# Glycine max LOC100816731 AAA domain-containing protein

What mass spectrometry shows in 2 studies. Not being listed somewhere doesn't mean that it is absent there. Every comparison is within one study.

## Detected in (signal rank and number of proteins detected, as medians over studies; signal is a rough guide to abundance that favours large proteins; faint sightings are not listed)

- leaf: rank 3200 of 7200 (1 study)
- root: rank 3100 of 5500 (1 study)

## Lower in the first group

- flooding (2 days) vs non-flooded, in mutant line [roots including hypocotyl of 4-day-old soybean seedlings, flooding-tolerant mutant line]: 1.9x (n=3)